# Native thylakoid complexes from a blue native gel region in untreated Chlamydomonas reinhardtii (1 to 410 of 821)

Thylakoid membranes were purified from untreated Chlamydomonas reinhardtii cells, gently solubilised and separated as intact complexes by blue native gel electrophoresis. The gel stretch between the two spots where an antibody against LHL4 gave signal was cut into slices, and their proteins were identified and summed. LHL4 is a light-harvesting-like protein induced through UV-B and blue-light photoreceptor signalling, and it binds the monomeric core of photosystem II during light stress.

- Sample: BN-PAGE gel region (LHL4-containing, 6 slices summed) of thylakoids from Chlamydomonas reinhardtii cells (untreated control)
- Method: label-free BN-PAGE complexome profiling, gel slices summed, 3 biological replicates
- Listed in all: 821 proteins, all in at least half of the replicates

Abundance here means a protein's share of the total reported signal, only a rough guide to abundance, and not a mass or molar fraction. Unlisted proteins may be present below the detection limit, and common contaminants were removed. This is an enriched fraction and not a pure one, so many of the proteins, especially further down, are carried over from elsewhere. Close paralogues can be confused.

rank	symbol	protein	share (ppm)
1	petA	Cytochrome f	260000
2	psbD	Photosystem II D2 protein	120000
3	petD	Cytochrome b6-f complex subunit 4	120000
4	psbB	Photosystem II CP47 reaction center protein	72000
5	psbA	Photosystem II protein D1	57000
6	psbC	Photosystem II CP43 reaction center protein	56000
7	psbE	Cytochrome b559 subunit alpha	40000
8	petC	Cytochrome b6-f complex iron-sulfur subunit, chloroplastic	22000
9	CHLRE_01g050950v5	geranylgeranyl diphosphate reductase	17000
10	LhcII-1.3	Chlorophyll a-b binding protein, chloroplastic	15000
11	atpF	ATP synthase subunit b, chloroplastic	14000
12	psbL	Photosystem II reaction center protein L	14000
13	psaA	Photosystem I P700 chlorophyll a apoprotein A1	11000
14	petB	Cytochrome b6	11000
15	cabII-1	Chlorophyll a-b binding protein of LHCII type I, chloroplastic	11000
16	ATPF2	ATP synthase subunit b', chloroplastic	11000
17	psaB	Photosystem I P700 chlorophyll a apoprotein A2	7000
18	CHLRE_03g199535v5	Low molecular mass early light-induced protein	6200
19	PETO	Cytochrome b6-f complex subunit petO, chloroplastic	5900
20	psaD	Photosystem I reaction center subunit II, chloroplastic	4700
21	atpA	ATP synthase subunit alpha, chloroplastic	4000
22	CHLRE_01g031100v5	PDZ domain-containing protein	3900
23	CHLRE_06g274650v5	NAD(P)-bd_dom domain-containing protein	3000
24	PSAF	Photosystem I reaction center subunit III, chloroplastic	3000
25	CHLRE_06g273700v5	Photosystem II stability/assembly factor	2700
26	psaC	Photosystem I iron-sulfur center	2300
27	CHLRE_12g497300v5	Rhodanese domain-containing protein	2300
28	atpB	ATP synthase subunit beta, chloroplastic	2200
29	CHLRE_02g142146v5	NmrA-like domain-containing protein	2100
30	petM	Cytochrome b6-f complex subunit 7, chloroplastic	2000
31	CHLRE_12g492600v5	FAS1 domain-containing protein	2000
32	CHLRE_03g192350v5	Kelch repeat protein	1700
33	LhcI-7	Chlorophyll a-b binding protein, chloroplastic	1500
34	Lhcb3	Chlorophyll a-b binding protein, chloroplastic	1500
35	CHLRE_09g394436v5	H(+)-exporting diphosphatase	1500
36	CHLRE_09g396213v5	Uncharacterized protein	1500
37	Lhcb4	Chlorophyll a-b binding protein CP29	1400
38	Lhl2	Lhc-like protein Lhl2	1300
39	LhcII-4	Chlorophyll a-b binding protein, chloroplastic	1200
40	CHLRE_09g411200v5	Uncharacterized protein	1200
41	CHLRE_07g340200v5	Uncharacterized protein	1100
42	Ppx1	Protoporphyrinogen oxidase	1100
43	CHLRE_12g549350v5	Uncharacterized protein	1100
44	psbN	Protein PsbN	1100
45	CHLRE_01g037150v5	CBS domain-containing protein	1000
46	CHLRE_01g013700v5	Uncharacterized protein	930
47	LhcI-5	Chlorophyll a-b binding protein, chloroplastic	930
48	CHLRE_12g485800v5	AAA+ ATPase domain-containing protein	860
49	CHLRE_09g388850v5	Calcium-transporting ATPase	860
50	CHLRE_05g232200v5	NADH:ubiquinone reductase (non-electrogenic)	850
51	atpH	ATP synthase subunit c, chloroplastic	850
52	CHLRE_05g247450v5	Rhodanese domain-containing protein	820
53	atpI	ATP synthase subunit a, chloroplastic	790
54	CHLRE_03g164300v5	Uncharacterized protein	770
55	CHLRE_11g467400v5	Uncharacterized protein	760
56	CHLRE_03g164000v5	Uncharacterized protein	730
57	Lhl4	Lhc-like protein Lhl4	690
58	CHLRE_17g720050v5	AAA+ ATPase domain-containing protein	670
59	PSAG	Photosystem I reaction center subunit V, chloroplastic	640
60	CHLRE_17g713200v5	Uncharacterized protein	610
61	CHLRE_03g183100v5	SAM domain-containing protein	580
62	CHLRE_19g750547v5	NADH:ubiquinone reductase (non-electrogenic)	570
63	CHLRE_10g439000v5	ABC transporter domain-containing protein	550
64	CHLRE_16g665250v5	Thylakoid membrane protein slr0575	540
65	CHLRE_06g288700v5	D-lactate dehydrogenase (cytochrome)	530
66	PSAK	Photosystem I reaction center subunit psaK, chloroplastic	530
67	CHLRE_05g243800v5	Uncharacterized protein	530
68	CHLRE_03g151200v5	Uncharacterized protein	530
69	ATPD	ATP synthase delta chain, chloroplastic	530
70	CHLRE_06g251150v5	Uncharacterized protein	510
71	ATPC	ATP synthase gamma chain, chloroplastic	510
72	CHLRE_10g456050v5	NAD(P)H dehydrogenase (quinone)	510
73	CHLRE_12g512000v5	Golgi apparatus protein 1	500
74	LhcI-3	Chlorophyll a-b binding protein, chloroplastic	470
75	PSBR	Photosystem II protein PSBR, chloroplastic	470
76	CHLRE_02g086850v5	Uncharacterized protein	470
77	CHLRE_01g042200v5	Uncharacterized protein	470
78	CHLRE_17g702950v5	GPR1/FUN34/yaaH family protein	470
79	CHLRE_03g164600v5	Plasma membrane ATPase	440
80	PSAH	Photosystem I reaction center subunit VI, chloroplastic	440
81	cox2b	Cytochrome c oxidase subunit II	440
82	CHLRE_06g271700v5	Peptidase M20 dimerisation domain-containing protein	430
83	CHLRE_13g566650v5	Long-chain-fatty-acid--CoA ligase	430
84	CHLRE_09g402219v5	Uncharacterized protein	430
85	CHLRE_02g144850v5	Uncharacterized protein	420
86	CHLRE_06g282800v5	Isocitrate lyase	420
87	CHLRE_10g440450v5	Photosystem II reaction center Psb28 protein	390
88	CHLRE_17g702900v5	GPR1/FUN34/yaaH family protein	390
89	CHLRE_12g510400v5	Uncharacterized protein	360
90	CHLRE_05g237050v5	Uncharacterized protein	340
91	CHLRE_01g025350v5	DUF304 domain-containing protein	330
92	CHLRE_06g273750v5	ABC transporter domain-containing protein	330
93	CHLRE_16g675650v5	methylmalonate-semialdehyde dehydrogenase (CoA acylating)	310
94	CHLRE_03g182150v5	TPM domain-containing protein	300
95	CHLRE_01g010400v5	Uncharacterized protein	300
96	CHLRE_03g180750v5	5-methyltetrahydropteroyltriglutamate--homocysteine S-methyltransferase	300
97	CHLRE_16g672650v5	Mitochondrial substrate carrier protein	290
98	ALDCHL	Fructose-bisphosphate aldolase 1, chloroplastic	290
99	Lhca1	Chlorophyll a-b binding protein, chloroplastic	290
100	PMA2	Plasma membrane ATPase	290
101	CHLRE_01g042800v5	Divinyl chlorophyllide a 8-vinyl-reductase, chloroplastic	290
102	ABT	ADP,ATP carrier protein	280
103	CHLRE_06g264250v5	Uncharacterized protein	280
104	PDS	Phytoene dehydrogenase	280
105	CHLRE_01g054500v5	proton-translocating NAD(P)(+) transhydrogenase	270
106	CHLRE_10g452450v5	Uncharacterized protein	270
107	CHLRE_16g690431v5	FAD-binding domain-containing protein	260
108	CHLRE_12g492650v5	FAS1 domain-containing protein	260
109	CHLRE_12g519300v5	Uncharacterized protein	250
110	lhcb5	Chlorophyll a-b binding protein, chloroplastic	240
111	CHLRE_06g256250v5	Thylakoid lumenal protein	240
112	CHLRE_02g114600v5	Peroxiredoxin	240
113	CHLRE_16g668600v5	PDZ domain-containing protein	240
114	CHLRE_06g278255v5	Uncharacterized protein	220
115	CHLRE_05g241950v5	Uncharacterized protein	220
116	CHLRE_17g700750v5	GPR1/FUN34/yaaH family protein	210
117	CHLRE_12g538700v5	Letm1 RBD domain-containing protein	210
118	CHLRE_12g498600v5	Elongation factor Tu, chloroplastic	210
119	CHLRE_01g005050v5	Golgi apparatus protein 1	210
120	CHLRE_13g586050v5	Thioredoxin domain-containing protein	210
121	YPTC1	GTP-binding protein YPTC1	200
122	CHLRE_08g379200v5	Uncharacterized protein	200
123	CHLRE_03g172500v5	Ubiquinol oxidase	200
124	CHLRE_16g681900v5	CpSecY	200
125	CHLRE_12g541250v5	Uncharacterized protein	200
126	CHLRE_10g433950v5	Cyanobacterial aminoacyl-tRNA synthetase CAAD domain-containing protein	190
127	CHLRE_03g157700v5	Uncharacterized protein	190
128	CHLRE_09g400997v5	Uncharacterized protein	190
129	Q9S9E0	Ferredoxin--NADP reductase, chloroplastic	180
130	COX90	Cytochrome c oxidase subunit	180
131	CHLRE_02g081250v5	NAD(P)-bd_dom domain-containing protein	180
132	CHLRE_06g250100v5	Uncharacterized protein	180
133	CHLRE_08g358540v5	DUF304 domain-containing protein	180
134	CHLRE_03g206929v5	Peptidase M50 domain-containing protein	180
135	CHLRE_06g272050v5	phosphoglycerate mutase (2,3-diphosphoglycerate-independent)	180
136	CHLRE_02g093650v5	Uncharacterized protein	170
137	CHLRE_05g242350v5	Cation-transporting P-type ATPase N-terminal domain-containing protein	170
138	CHLRE_11g467535v5	Mitochondrial carrier protein	170
139	CHLRE_06g269050v5	NAD(P)-binding domain-containing protein	170
140	CHLRE_13g584250v5	Uncharacterized protein	170
141	CHLRE_03g172300v5	CR057 protein	160
142	CHLRE_16g666050v5	Saccharopine dehydrogenase NADP binding domain-containing protein	160
143	CHLRE_04g220200v5	RCK N-terminal domain-containing protein	160
144	CHLRE_02g080200v5	transketolase	160
145	psaN	Photosystem I reaction center subunit N, chloroplastic	160
146	CHLRE_09g416850v5	Rhodanese domain-containing protein	160
147	CHLRE_01g045550v5	Sugar phosphate transporter domain-containing protein	160
148	CHLRE_07g314150v5	Zeta-carotene desaturase	160
149	CHLRE_01g027550v5	Cytochrome P450	150
150	CHLRE_10g456000v5	NAD(P)H dehydrogenase (quinone)	150
151	CHLRE_09g386750v5	Histidine kinase/HSP90-like ATPase domain-containing protein	150
152	PSBP	Oxygen-evolving enhancer protein 2, chloroplastic	150
153	CHLRE_16g656500v5	Phospholipid-transporting ATPase	150
154	CHLRE_04g212500v5	DUF1995 domain-containing protein	150
155	CHLRE_17g707900v5	Uncharacterized protein	150
156	CHLRE_06g260450v5	Uncharacterized protein	140
157	CHLRE_03g145247v5	Protein-S-isoprenylcysteine O-methyltransferase	140
158	CHLRE_03g169900v5	CR008 protein	140
159	CHLRE_16g692300v5	Uncharacterized protein	140
160	LHCSR1	Light-harvesting complex stress-related protein 1, chloroplastic	140
161	CHLRE_12g492700v5	FAS1 domain-containing protein	140
162	CrMRP2	Putative ABC transporter	140
163	CHLRE_16g669525v5	ABC transporter domain-containing protein	140
164	CHLRE_01g002500v5	Uncharacterized protein	130
165	PORA	Protochlorophyllide reductase, chloroplastic	130
166	CHLRE_14g616600v5	G domain-containing protein	130
167	CHLRE_02g117500v5	hexokinase	130
168	ALB3.2	Inner membrane ALBINO3-like protein 2, chloroplastic	130
169	CHLRE_12g492350v5	Uncharacterized protein	130
170	CHLRE_08g360950v5	Uncharacterized protein	130
171	CHLRE_14g619133v5	Succinate dehydrogenase [ubiquinone] flavoprotein subunit, mitochondrial	120
172	CHLRE_03g189800v5	peptidylprolyl isomerase	120
173	CHLRE_13g565450v5	Adenylosuccinate lyase	120
174	GLN2	Glutamine synthetase, chloroplastic	120
175	CHLRE_03g179800v5	Uncharacterized protein	120
176	CHLRE_16g696000v5	Uncharacterized protein	120
177	atpE	ATP synthase epsilon chain, chloroplastic	120
178	CHLRE_08g372300v5	EamA domain-containing protein	110
179	CHLRE_14g617300v5	Signal peptide peptidase	110
180	CHLRE_15g635950v5	EGF-like domain-containing protein	110
181	CHLRE_02g095148v5	Uncharacterized protein	110
182	CHLRE_07g334900v5	Methyl-accepting transducer domain-containing protein	110
183	CTH1	Magnesium-protoporphyrin IX monomethyl ester [oxidative] cyclase 2, chloroplastic	110
184	CHLRE_12g560900v5	Amine oxidase domain-containing protein	110
185	CHLRE_03g145887v5	Sec-independent protein translocase protein TatC	110
186	CHLRE_07g325736v5	Plastid lipid-associated protein/fibrillin conserved domain-containing protein	110
187	GAPA	Glyceraldehyde-3-phosphate dehydrogenase A, chloroplastic	100
188	CCS1	Cytochrome c biogenesis protein CCS1, chloroplastic	100
189	CHLRE_16g687200v5	Uncharacterized protein	100
190	CHLRE_10g444550v5	Peptidase S49 domain-containing protein	100
191	CHLRE_16g687450v5	RCK N-terminal domain-containing protein	100
192	CHLRE_16g673001v5	Lipid desaturase domain-containing protein	100
193	CHLRE_08g358580v5	carbamoyl-phosphate synthase (glutamine-hydrolyzing)	98
194	CHLRE_10g450550v5	Rieske domain-containing protein	96
195	BSD2	Protein BUNDLE SHEATH DEFECTIVE 2, chloroplastic	95
196	CHLRE_10g423500v5	Heme oxygenase	95
197	CHLRE_11g477950v5	ADP-ribosylglycohydrolase	95
198	CHLRE_08g372100v5	Heat shock protein 70	95
199	CHLRE_02g088500v5	SnoaL-like domain-containing protein	94
200	CHLRE_03g195388v5	Uncharacterized protein	94
201	TUBA1	Tubulin alpha-1 chain	94
202	CHLRE_03g174750v5	Uncharacterized protein	93
203	CHLRE_09g393200v5	Uncharacterized protein	93
204	CHLRE_16g680250v5	Uncharacterized protein	93
205	CHLRE_12g508750v5	Chlorophyll a-b binding protein, chloroplastic	92
206	CHLRE_02g076250v5	Elongation factor G, chloroplastic	91
207	FSD1	Superoxide dismutase	91
208	CHLRE_01g042750v5	Aconitate hydratase, mitochondrial	90
209	CHLRE_07g325500v5	magnesium chelatase	89
210	PTB2	Phosphate transporter	89
211	CHLRE_07g349200v5	Uncharacterized protein	88
212	CHLRE_01g003550v5	Rhodanese domain-containing protein	88
213	CHLRE_07g315150v5	Uncharacterized protein	86
214	CHLRE_17g724600v5	Rieske domain-containing protein	86
215	CHLRE_14g624350v5	Cyanobacterial-type MPBQ/MSBQ methyltransferase	86
216	CHLRE_12g524300v5	TPR_REGION domain-containing protein	86
217	CHLRE_04g221550v5	DAO domain-containing protein	85
218	CHLRE_12g508500v5	Peptidase M20 dimerisation domain-containing protein	84
219	CHLRE_01g021350v5	Uncharacterized protein	84
220	CHLRE_12g509050v5	PsbP C-terminal domain-containing protein	83
221	CHLRE_13g576760v5	Uncharacterized protein	83
222	CHLRE_12g483650v5	Protein kinase domain-containing protein	82
223	CHLRE_06g257450v5	V-type proton ATPase proteolipid subunit	80
224	ATP2	ATP synthase subunit beta, mitochondrial	80
225	EZY11	UDP-arabinopyranose mutase	80
226	Cds1	ATP-binding cassette half-transporter cadmium sensitive 1	79
227	CHLRE_14g611300v5	Channelopsin 1	77
228	CHLRE_06g286350v5	Methyltransferase domain-containing protein	76
229	CHLRE_06g280650v5	Uncharacterized protein	76
230	CHLRE_06g299350v5	Transmembrane protein 45B	75
231	CHLRE_01g016300v5	EF-hand domain-containing protein	75
232	CHLRE_08g358526v5	ADP,ATP carrier protein	75
233	CHLRE_09g393765v5	LysM domain-containing protein	73
234	CHLRE_12g530300v5	peptidylprolyl isomerase	72
235	LhcI-2	Chlorophyll a-b binding protein, chloroplastic	71
236	LciC	Low-CO2 inducible protein LCIC	70
237	GAPC	Glyceraldehyde-3-phosphate dehydrogenase, cytosolic	70
238	H2A-II	Histone H2A	70
239	CHLRE_12g534600v5	Uncharacterized protein	69
240	CHLRE_12g516200v5	Elongation factor Tu, chloroplastic	66
241	CHLRE_12g549300v5	Putative aquaporin	66
242	REP27	Photosystem-II repair protein	66
243	CHLRE_17g739550v5	Uncharacterized protein	66
244	CHLRE_01g021500v5	Choline transporter-like protein	66
245	YPTC6	Ras-related protein YPTC6	66
246	CHLRE_13g604150v5	Uncharacterized protein	66
247	CHLRE_02g145800v5	Malate dehydrogenase	65
248	CHLRE_15g643550v5	PdxS/SNZ N-terminal domain-containing protein	65
249	CHLRE_05g233950v5	Cyanobacterial aminoacyl-tRNA synthetase CAAD domain-containing protein	64
250	CHLRE_03g145207v5	Uncharacterized protein	63
251	PSAE	Photosystem I reaction center subunit IV, chloroplastic	62
252	CHLRE_08g368700v5	SET domain-containing protein	62
253	LhcI-1	Chlorophyll a-b binding protein, chloroplastic	62
254	CHLRE_12g500500v5	Methyltransferase	61
255	CHLRE_12g493250v5	cGMP-dependent protein kinase	61
256	CHLRE_13g564900v5	ABC transporter, multidrug resistance associated protein	60
257	LhcI-4	Chlorophyll a-b binding protein, chloroplastic	60
258	CHLRE_06g303700v5	Uncharacterized protein	60
259	CHLRE_10g460050v5	Chloroplast Flu-like protein short form	60
260	CHLRE_12g541800v5	Prolyl endopeptidase	60
261	CHLRE_01g007700v5	Cytosol aminopeptidase domain-containing protein	60
262	tufA	Elongation factor Tu, chloroplastic	58
263	CHLRE_12g498550v5	Magnesium-protoporphyrin IX methyltransferase C-terminal domain-containing protein	58
264	CHLRE_01g007050v5	DUF3067 family protein	55
265	CHLRE_06g255100v5	Uncharacterized protein	55
266	CHLRE_03g144324v5	Uncharacterized protein	55
267	CHLRE_02g095071v5	Polyadenylate-specific ribonuclease	54
268	CHLRE_03g190500v5	Glycoside hydrolase family 31 N-terminal domain-containing protein	53
269	CHLRE_06g276001v5	Uncharacterized protein	53
270	CHLRE_13g588700v5	Uncharacterized protein	52
271	CHLRE_10g453000v5	DUF3172 domain-containing protein	52
272	CHLRE_13g562850v5	Uncharacterized protein	52
273	HSP90C	Heat shock protein 90C	52
274	CHLRE_12g537200v5	oxoglutarate dehydrogenase (succinyl-transferring)	51
275	CHLRE_03g204250v5	Adenosylhomocysteinase	51
276	CHLRE_10g450900v5	DUF1995 domain-containing protein	51
277	CHLRE_06g278263v5	AB hydrolase-1 domain-containing protein	51
278	CHLRE_17g735350v5	ANK_REP_REGION domain-containing protein	50
279	FAP	Fatty acid photodecarboxylase, chloroplastic	50
280	TUBB1	Tubulin beta-1/beta-2 chain	49
281	CHLRE_17g732250v5	Uncharacterized protein	48
282	CHLRE_05g233800v5	glycine--tRNA ligase	48
283	plc	Phosphoinositide phospholipase C	48
284	CHLRE_10g439850v5	Transmembrane 9 superfamily member	48
285	CHLRE_14g621751v5	UDP-sugar pyrophosphorylase	47
286	Lhl1	Lhc-like protein Lhl1	47
287	PSBQ	Oxygen-evolving enhancer protein 3, chloroplastic	46
288	CHLRE_07g353450v5	Acetyl-coenzyme A synthetase	46
289	CHLRE_17g697650v5	Prolyl endopeptidase	46
290	CHLRE_13g588100v5	Peptidyl-prolyl cis-trans isomerase	45
291	ARG7	Argininosuccinate lyase	44
292	CHLRE_03g144164v5	Peptidase M50 domain-containing protein	44
293	CHLRE_06g263950v5	Cation-transporting P-type ATPase N-terminal domain-containing protein	44
294	TRXM	Thioredoxin M-type, chloroplastic	44
295	ycf4	Photosystem I assembly protein Ycf4	43
296	CHLRE_16g657350v5	Uncharacterized protein	43
297	CHLRE_03g176250v5	V-type proton ATPase subunit	42
298	GLN1	Glutamine synthetase cytosolic isozyme	41
299	CHLRE_07g339750v5	Ferrochelatase	41
300	CHLRE_13g586300v5	peptidylprolyl isomerase	40
301	CHLRE_05g244900v5	AI-2E family transporter	40
302	CHLRE_12g493150v5	Vitamin K epoxide reductase domain-containing protein	40
303	CHLRE_12g517900v5	Protein translocase subunit SecA	40
304	CHLRE_06g294650v5	alanine--glyoxylate transaminase	40
305	CHLRE_06g278300v5	ALA-interacting subunit	39
306	P53498	Actin	38
307	CHLRE_01g005150v5	Aminotransferase class V domain-containing protein	38
308	CHLRE_16g664350v5	AB hydrolase-1 domain-containing protein	38
309	psbH	Photosystem II reaction center protein H	38
310	H2B	Histone H2B.1	37
311	CHLRE_09g411900v5	Serine hydroxymethyltransferase	37
312	CHLRE_10g446500v5	Uncharacterized protein	37
313	UBI3	Ubiquitin-ribosomal protein eL40y fusion protein	37
314	CHLRE_13g581850v5	Protein kinase domain-containing protein	37
315	CHLRE_10g422201v5	HMA domain-containing protein	37
316	CHLRE_06g303300v5	Peptidylprolyl isomerase	37
317	psbF	Cytochrome b559 subunit beta	36
318	CHLRE_16g662150v5	CCB1	36
319	MDH2	malate dehydrogenase	36
320	CHLRE_17g708350v5	Uncharacterized protein	36
321	Pmp1	LciB	36
322	CHLRE_12g536800v5	Polyketide_cyc domain-containing protein	35
323	CHLRE_11g474950v5	Uncharacterized protein	34
324	SULP2	Sulfate permease 2, chloroplastic	34
325	CHLRE_02g111450v5	Uncharacterized protein	34
326	thioredoxin	Peroxiredoxin	34
327	CHLRE_05g233305v5	Uncharacterized protein	33
328	CHLRE_01g000850v5	Uncharacterized protein	33
329	CHLRE_02g143650v5	Uncharacterized protein	33
330	CHLRE_06g264200v5	Succinate dehydrogenase [ubiquinone] iron-sulfur subunit, mitochondrial	33
331	CHLRE_02g107300v5	4-hydroxy-tetrahydrodipicolinate synthase	33
332	CHLRE_04g217954v5	Cation-transporting P-type ATPase N-terminal domain-containing protein	33
333	CHLRE_03g175400v5	Glucose-6-phosphate isomerase	32
334	CHLRE_05g238100v5	Protein kinase domain-containing protein	32
335	CHLRE_10g423300v5	Peptidase S9 prolyl oligopeptidase catalytic domain-containing protein	32
336	CHLRE_16g648950v5	Uncharacterized protein	32
337	CHLRE_07g349350v5	Uncharacterized protein	32
338	CHLRE_05g242400v5	Uncharacterized protein	32
339	CHLRE_09g392500v5	BAR domain-containing protein	32
340	CHLRE_10g424775v5	HMA domain-containing protein	32
341	CHLRE_08g384000v5	Cytochrome P450	32
342	CHLRE_06g305650v5	Rieske domain-containing protein	32
343	CHLRE_03g154550v5	Pyrroline-5-carboxylate reductase	31
344	PHOA	Alpha-1,4 glucan phosphorylase	31
345	CHLRE_03g187650v5	Vitamin B6 photo-protection and homoeostasis-domain-containing protein	30
346	CHLRE_03g197500v5	EF-hand domain-containing protein	30
347	CHLRE_02g076350v5	Vacuolar proton pump subunit B	29
348	CHLRE_18g748297v5	Uncharacterized protein	29
349	CHLRE_13g578650v5	NAD(P)-bd_dom domain-containing protein	29
350	CHLRE_12g487700v5	Flagellar associated protein	29
351	CHLRE_03g194200v5	Pyruvate dehydrogenase E1 component subunit beta	28
352	CHLRE_04g222700v5	Elongation factor 3	28
353	CHLRE_12g484000v5	CoA carboxyltransferase N-terminal domain-containing protein	28
354	CHLRE_06g278195v5	Uncharacterized protein	28
355	CHLRE_13g577450v5	Glycerol-3-phosphate dehydrogenase	27
356	CHLRE_12g527050v5	CRAL-TRIO domain-containing protein	27
357	CHLRE_06g278245v5	Rieske domain-containing protein	27
358	CHLRE_03g199423v5	Dihydroorotate dehydrogenase (quinone), mitochondrial	27
359	CHLRE_09g386740v5	Uncharacterized protein	26
360	CHLRE_13g587500v5	Amine oxidase domain-containing protein	26
361	CHLRE_10g424450v5	Uncharacterized protein	26
362	VLE	Subtilase-like serine protease	26
363	CHLRE_03g182050v5	Long-chain-fatty-acid--CoA ligase	25
364	CHLRE_02g094250v5	Mitochondrial substrate carrier protein	25
365	CHLRE_12g495951v5	Peptidyl-prolyl cis-trans isomerase	25
366	CHLRE_07g325739v5	Protein kinase domain-containing protein	25
367	CHLRE_16g688850v5	Major facilitator superfamily (MFS) profile domain-containing protein	25
368	CHLRE_06g266900v5	Protein LOW PSII ACCUMULATION 1, chloroplastic	25
369	CHLRE_12g490500v5	Uncharacterized protein	24
370	Q42686	Malate dehydrogenase, mitochondrial	24
371	CHLRE_17g719000v5	RNA helicase	24
372	CHLRE_05g240850v5	Uncharacterized protein	24
373	CHLRE_02g099850v5	Pyruvate dehydrogenase E1 component subunit alpha	24
374	CHLRE_11g467644v5	Uncharacterized protein	23
375	CHLRE_11g467597v5	ABC transporter domain-containing protein	23
376	CHLRE_02g144750v5	Phosphate transporter	23
377	CHLRE_11g468350v5	FAD-binding domain-containing protein	23
378	CHLRE_06g290350v5	Uncharacterized protein	23
379	CHLRE_12g558600v5	Uncharacterized protein	23
380	CHLRE_02g143200v5	Alanine--tRNA ligase	23
381	CHLRE_12g534250v5	PAP_fibrillin domain-containing protein	22
382	ALB3.1	Inner membrane ALBINO3-like protein 1, chloroplastic	22
383	CHLRE_12g514050v5	Glutamine amidotransferase type-2 domain-containing protein	22
384	CHLRE_03g175200v5	Bacterial surface antigen (D15) domain-containing protein	22
385	CHLRE_07g344350v5	Peptidase S26 domain-containing protein	22
386	CHLRE_02g105650v5	Uncharacterized protein	21
387	CHLRE_01g014000v5	Uncharacterized protein	21
388	CHLRE_10g461050v5	H(+)-transporting two-sector ATPase	21
389	CHLRE_17g705000v5	Calcium-dependent protein kinase	21
390	CHLRE_12g536000v5	Phospholipid-transporting ATPase	21
391	CHLRE_12g501550v5	Uncharacterized protein	21
392	ycf3	Photosystem I assembly protein Ycf3	20
393	YPTC5	GTP-binding protein YPTC5	20
394	PNP	polyribonucleotide nucleotidyltransferase	20
395	CHLRE_11g477625v5	magnesium chelatase	20
396	CHLRE_11g481126v5	FAD-binding FR-type domain-containing protein	20
397	CHLRE_06g262050v5	Aldose 1-epimerase	20
398	CHLRE_17g725200v5	MDR-like ABC transporter	20
399	CHLRE_06g258700v5	pyruvate carboxylase	20
400	CHLRE_11g467554v5	Peptidase S54 rhomboid domain-containing protein	19
401	CHLRE_08g371650v5	Uncharacterized protein	19
402	MSD2	Superoxide dismutase	19
403	CHLRE_01g038850v5	SAP domain-containing protein	19
404	CHLRE_09g397250v5	Fatty acid desaturase domain-containing protein	19
405	CHLRE_06g294450v5	NADP-dependent oxidoreductase domain-containing protein	19
406	CHLRE_16g680300v5	Uncharacterized protein	19
407	CHLRE_11g468700v5	Coenzyme F420 hydrogenase	19
408	CHLRE_14g613950v5	ABC transporter domain-containing protein	18
409	CHLRE_09g392616v5	Protein BIG1	18
410	cox3	Cytochrome c oxidase subunit 3	18

Cytochrome b6f subunits (cytochrome f, subunit IV, the Rieske iron-sulfur protein) and photosystem II core proteins (D1, D2, CP43, CP47, cytochrome b559) lead the list, consistent with a gel region holding complexes of roughly the size of the cytochrome b6f dimer and monomeric photosystem II. This is a cut-out from a native gel, so it reflects which complexes migrate in that size range rather than the overall thylakoid composition. Values are each protein's share of the total identified peptide intensity in the sample, not absolute amounts.